# Rattus norvegicus Immp2l Mitochondrial inner membrane protease subunit

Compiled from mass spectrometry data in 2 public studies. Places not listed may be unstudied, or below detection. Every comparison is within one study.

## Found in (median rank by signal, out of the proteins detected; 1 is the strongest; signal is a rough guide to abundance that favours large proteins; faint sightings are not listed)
  glomerulus  rank 3900 of 6200 (1 study)
  INS-1E cells  rank 6900 of 10000 (1 study)

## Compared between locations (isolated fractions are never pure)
  membrane fraction vs total lysate [Rattus norvegicus INS-1E cells]: 2.2-fold higher (n=3)